# At2g44210 (At2g44210/F4I1.2), Arabidopsis thaliana

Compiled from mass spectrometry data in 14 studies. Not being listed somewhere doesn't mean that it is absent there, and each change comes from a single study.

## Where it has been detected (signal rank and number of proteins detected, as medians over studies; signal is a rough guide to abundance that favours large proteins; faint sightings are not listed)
leaf  no. 1200 of 3700 (3 studies, 1100 to 2500)
seedling  no. 1900 of 5300 (4 studies, 1400 to 2500)
whole plant  no. 2300 of 7300 (2 studies, 2200 to 2500)

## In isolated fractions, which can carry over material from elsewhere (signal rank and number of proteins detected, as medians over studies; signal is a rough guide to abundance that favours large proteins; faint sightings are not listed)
leaf nuclei, nuclear extract  no. 370 of 1600 (1 study)

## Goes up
whole seedlings of Arabidopsis thaliana Col-0 grown 3 days in the dark | 24 h white light vs 0 h (etiolated) | 1.9-fold (n=3)
whole seedlings of Arabidopsis thaliana Col-0 grown 3 days in the dark | 72 h white light vs 0 h (etiolated) | 3.5-fold (n=3)
whole seedlings of Arabidopsis thaliana Col-0 grown 3 days in the dark | 96 h white light vs 0 h (etiolated) | 2.9-fold (n=3)

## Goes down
leaves of 28-day-old Arabidopsis thaliana plants | pNHP2 line vs wild type | 1.8-fold (n=3)
shoots of 14-day-old Arabidopsis thaliana seedlings grown on MS Gelzan plates | proUBQ10::sfGFP-MfnG (OMY-producing) vs wild type | 2.4-fold (n=3)

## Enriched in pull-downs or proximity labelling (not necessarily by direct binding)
anti-GFP pull-downs from leaves of adult Arabidopsis thaliana plants inoculated with Pseudomonas syringae pv. tomato DC3000 hrcC- | YFP-RH3 pull-down vs untransformed control, Pst DC3000 hrcC- inoculated | quantified only in RH3 hrcC- (n=3)
anti-GFP pull-downs from leaves of adult Arabidopsis thaliana plants inoculated with Pseudomonas syringae pv. tomato DC3000 (HopZ1a) | YFP-RH3 pull-down vs untransformed control, Pst DC3000 (HopZ1a) inoculated | quantified only in RH3 HopZ1a (n=3)